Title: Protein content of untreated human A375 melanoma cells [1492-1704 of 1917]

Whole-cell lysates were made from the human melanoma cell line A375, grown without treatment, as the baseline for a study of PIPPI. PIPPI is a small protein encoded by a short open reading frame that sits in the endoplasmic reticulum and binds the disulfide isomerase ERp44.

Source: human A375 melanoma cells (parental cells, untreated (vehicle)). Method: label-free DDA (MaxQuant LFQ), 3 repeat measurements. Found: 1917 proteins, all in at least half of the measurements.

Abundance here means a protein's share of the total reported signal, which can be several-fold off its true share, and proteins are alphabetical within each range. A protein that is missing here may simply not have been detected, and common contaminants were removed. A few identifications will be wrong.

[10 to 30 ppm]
gene,protein
ABRACL,Costars family protein ABRACL
ACADM,"Medium-chain specific acyl-CoA dehydrogenase, mitochondrial"
ADGRV1,Adhesion G-protein coupled receptor V1
ADRM1,Proteasomal ubiquitin receptor ADRM1
AK1,Adenylate kinase isoenzyme 1
AQR,RNA helicase aquarius
ARF5,ADP-ribosylation factor 5
ARHGEF2,Rho guanine nucleotide exchange factor 2
ARK2N,Protein ARK2N
ARPC5,Actin-related protein 2/3 complex subunit 5
ARPC5L,Actin-related protein 2/3 complex subunit 5-like protein
ATAD1,Outer mitochondrial transmembrane helix translocase
ATP13A1,Endoplasmic reticulum transmembrane helix translocase
ATP1B1,Sodium/potassium-transporting ATPase subunit beta-1
ATP6V1E1/ATP6V1E2,V-type proton ATPase subunit E 1
BABAM1,BRISC and BRCA1-A complex member 1
BID,BH3-interacting domain death agonist
BMS1,Ribosome biogenesis protein BMS1 homolog
BRD4/BRD3,Bromodomain-containing protein 4
C11orf68,UPF0696 protein C11orf68
CALB2,Calretinin
CAMK2D,Calcium/calmodulin-dependent protein kinase type II subunit delta
CAPN1,Calpain-1 catalytic subunit
CCDC6,Coiled-coil domain-containing protein 6
CCDC86,Coiled-coil domain-containing protein 86
CCDC9B,Coiled-coil domain-containing protein 9B
CD55,Complement decay-accelerating factor
CD74,HLA class II histocompatibility antigen gamma chain
CEP170,Centrosomal protein of 170 kDa
CHERP,Calcium homeostasis endoplasmic reticulum protein
CHLSN,Protein cholesin
CIAO1,Probable cytosolic iron-sulfur protein assembly protein CIAO1
CISD1,CDGSH iron-sulfur domain-containing protein 1
CKS1B,Cyclin-dependent kinases regulatory subunit 1
CLPP,"ATP-dependent Clp protease proteolytic subunit, mitochondrial"
CLPX,"ATP-dependent clpX-like chaperone, mitochondrial"
CMBL,Carboxymethylenebutenolidase homolog
CNOT1,CCR4-NOT transcription complex subunit 1
COA6,Cytochrome c oxidase assembly factor 6 homolog
COASY,Bifunctional coenzyme A synthase
COMT,Catechol O-methyltransferase
CPSF7,Cleavage and polyadenylation specificity factor subunit 7
CRNKL1,Crooked neck-like protein 1
CRYZ,Quinone oxidoreductase
CSK,Tyrosine-protein kinase CSK
CSNK2A2,Casein kinase II subunit alpha'
CTBP1,C-terminal-binding protein 1
CTSZ,Cathepsin Z
CUL4A,Cullin-4A
CZIB,CXXC motif containing zinc binding protein
DAP,Death-associated protein 1
DAP3,Small ribosomal subunit protein mS29
DCTN3,Dynactin subunit 3
DCUN1D5,DCN1-like protein 5
DDX56,Probable ATP-dependent RNA helicase DDX56
DIDO1,Death-inducer obliterator 1
DNAJB6,DnaJ homolog subfamily B member 6
DNAJC2,DnaJ homolog subfamily C member 2
DNAJC9,DnaJ homolog subfamily C member 9
DRAP1,Dr1-associated corepressor
DTD1,D-aminoacyl-tRNA deacylase 1
DTYMK,Thymidylate kinase
DYNC1LI1,Cytoplasmic dynein 1 light intermediate chain 1
EDF1,Endothelial differentiation-related factor 1
EEF1E1,Eukaryotic translation elongation factor 1 epsilon-1
EIF2B2,Translation initiation factor eIF2B subunit beta
ELOVL1,Very long chain fatty acid elongase 1
ERLIN2,Erlin-2
FADD,FAS-associated death domain protein
FAF1,FAS-associated factor 1
FAM162A,Protein FAM162A
FAM50A/FAM50B,Protein FAM50A
FIS1,Mitochondrial fission 1 protein
FKBP8,Peptidyl-prolyl cis-trans isomerase FKBP8
FLII,Protein flightless-1 homolog
GATAD2B,Transcriptional repressor p66-beta
GFPT2,Glutamine--fructose-6-phosphate aminotransferase [isomerizing] 2
GMFB,Glia maturation factor beta
GNE,Bifunctional UDP-N-acetylglucosamine 2-epimerase/N-acetylmannosamine kinase
GNPDA1/GNPDA2,Glucosamine-6-phosphate deaminase 1
GNS,N-acetylglucosamine-6-sulfatase
GPX1,Glutathione peroxidase 1
GYS1,"Glycogen [starch] synthase, muscle"
HEATR1,HEAT repeat-containing protein 1
HIBADH,"3-hydroxyisobutyrate dehydrogenase, mitochondrial"
HMBS,Porphobilinogen deaminase
HSDL2,Hydroxysteroid dehydrogenase-like protein 2
IFI16,Gamma-interferon-inducible protein 16
IFIT5,Interferon-induced protein with tetratricopeptide repeats 5
ITGA3,Integrin alpha-3
KLC2,Kinesin light chain 2
KRI1,Protein KRI1 homolog
LACTB2,Endoribonuclease LACTB2
LARP4,La-related protein 4
LDLR,Low-density lipoprotein receptor
LPCAT2,Lysophosphatidylcholine acyltransferase 2
LPXN,Leupaxin
LRPAP1,Alpha-2-macroglobulin receptor-associated protein
MCMBP,Mini-chromosome maintenance complex-binding protein
MFAP1,Microfibrillar-associated protein 1
MICOS13,MICOS complex subunit MIC13
MIX23,Protein MIX23
MLF2,Myeloid leukemia factor 2
MLLT11,Protein AF1q
MOB1A/MOB1B,MOB kinase activator 1A
MRPS18B,Small ribosomal subunit protein mS40
MRPS27,Small ribosomal subunit protein mS27
MTX2,Metaxin-2
MXRA7,Matrix-remodeling-associated protein 7
MYCBP,c-Myc-binding protein
NAE1,NEDD8-activating enzyme E1 regulatory subunit
NAGK,N-acetyl-D-glucosamine kinase
NCAPG,Condensin complex subunit 3
NDUFA10,"NADH dehydrogenase [ubiquinone] 1 alpha subcomplex subunit 10, mitochondrial"
NDUFA4,Cytochrome c oxidase subunit NDUFA4
NDUFB10,NADH dehydrogenase [ubiquinone] 1 beta subcomplex subunit 10
NDUFS7,"NADH dehydrogenase [ubiquinone] iron-sulfur protein 7, mitochondrial"
NGFR,Tumor necrosis factor receptor superfamily member 16
NOMO1/NOMO2/NOMO3,BOS complex subunit NOMO1
NOP14,Nucleolar protein 14
NOP16,Nucleolar protein 16
NOSIP,Nitric oxide synthase-interacting protein
NRBP1,Nuclear receptor-binding protein
NT5E,5'-nucleotidase
NUBP1,Cytosolic Fe-S cluster assembly factor NUBP1
NUCKS1,Nuclear ubiquitous casein and cyclin-dependent kinase substrate 1
NUDCD3,NudC domain-containing protein 3
NUP214,Nuclear pore complex protein Nup214
NUP37,Nucleoporin Nup37
NUP88,Nuclear pore complex protein Nup88
P4HA2,Prolyl 4-hydroxylase subunit alpha-2
PACSIN3,Protein kinase C and casein kinase substrate in neurons protein 3
PAF1,RNA polymerase II-associated factor 1 homolog
PARVA,Alpha-parvin
PBDC1,Protein PBDC1
PBK,Lymphokine-activated killer T-cell-originated protein kinase
PDCL3,Phosducin-like protein 3
PHF6,PHD finger protein 6
PIN4,Peptidyl-prolyl cis-trans isomerase NIMA-interacting 4
PITRM1,"Presequence protease, mitochondrial"
PLIN2,Perilipin-2
PPP3R1,Calcineurin subunit B type 1
PRPF40A,Pre-mRNA-processing factor 40 homolog A
PTPN12,Tyrosine-protein phosphatase non-receptor type 12
PTRH2,"Peptidyl-tRNA hydrolase 2, mitochondrial"
PUS7,Pseudouridylate synthase 7 homolog
PWP2,Periodic tryptophan protein 2 homolog
RAB18,Ras-related protein Rab-18
RABGGTB,Geranylgeranyl transferase type-2 subunit beta
RALA,Ras-related protein Ral-A
RANBP3,Ran-binding protein 3
RBX1,E3 ubiquitin-protein ligase RBX1
REEP5,Receptor expression-enhancing protein 5
RFC2,Replication factor C subunit 2
RFC4,Replication factor C subunit 4
RHEB,GTP-binding protein Rheb
RHOG,Rho-related GTP-binding protein RhoG
RHOT2,Mitochondrial Rho GTPase 2
RO60,RNA-binding protein RO60
RRP7A/RRP7BP,Ribosomal RNA-processing protein 7 homolog A
RTF2,Replication termination factor 2
SACM1L,Phosphatidylinositol-3-phosphatase SAC1
SART1,U4/U6.U5 tri-snRNP-associated protein 1
SART3,"Spliceosome associated factor 3, U4/U6 recycling protein"
SEC23IP,SEC23-interacting protein
SEC61G,Protein transport protein Sec61 subunit gamma
SEH1L,Nucleoporin SEH1
SERPINB1,Leukocyte elastase inhibitor
SF3B5,Splicing factor 3B subunit 5
SMARCA4/SMARCA2,SWI/SNF-related matrix-associated actin-dependent regulator of chromatin subfamily A member 4
SMARCB1,SWI/SNF-related matrix-associated actin-dependent regulator of chromatin subfamily B member 1
SMARCE1,SWI/SNF-related matrix-associated actin-dependent regulator of chromatin subfamily E member 1
SMN1,Survival motor neuron protein
SNX1,Sorting nexin-1
SNX5,Sorting nexin-5
SNX6,Sorting nexin-6
SPARC,SPARC
SPCS3,Signal peptidase complex subunit 3
SRSF5,Serine/arginine-rich splicing factor 5
STT3B,Dolichyl-diphosphooligosaccharide--protein glycosyltransferase subunit STT3B
SUCLA2,"Succinate--CoA ligase [ADP-forming] subunit beta, mitochondrial"
SUMO1,Small ubiquitin-related modifier 1
SYAP1,Synapse-associated protein 1
TECR,Very-long-chain enoyl-CoA reductase
TERF2IP,Telomeric repeat-binding factor 2-interacting protein 1
TFB2M,"Dimethyladenosine transferase 2, mitochondrial"
THOP1,Thimet oligopeptidase
THYN1,Thymocyte nuclear protein 1
TIGAR,"Fructose-2,6-bisphosphatase TIGAR"
TK1,"Thymidine kinase, cytosolic"
TMCO1,Calcium load-activated calcium channel
TPM1,Tropomyosin alpha-1 chain
TRIP13,Pachytene checkpoint protein 2 homolog
TRIR,Telomerase RNA component interacting RNase
TRMT6,tRNA (adenine(58)-N(1))-methyltransferase non-catalytic subunit TRM6
TSC22D1/TSC22D4/TSC22D2,TSC22 domain family protein 1
TSNAX,Translin-associated protein X
TUBB2A,Tubulin beta-2A chain
UBE2T,Ubiquitin-conjugating enzyme E2 T
UBE2V2,Ubiquitin-conjugating enzyme E2 variant 2
UCHL3,Ubiquitin carboxyl-terminal hydrolase isozyme L3
UGP2,UTP--glucose-1-phosphate uridylyltransferase
UHRF1,E3 ubiquitin-protein ligase UHRF1
UNC45A,Protein unc-45 homolog A
UTP3,Something about silencing protein 10
VPS4A,Vacuolar protein sorting-associated protein 4A
WDR18,WD repeat-containing protein 18
YTHDF3/YTHDF1,YTH domain-containing family protein 3
ZC3H15,Zinc finger CCCH domain-containing protein 15
ZC3HAV1,Zinc finger CCCH-type antiviral protein 1
ZFR,Zinc finger RNA-binding protein
ZNF622,Cytoplasmic 60S subunit biogenesis factor ZNF622
ZW10,Centromere/kinetochore protein zw10 homolog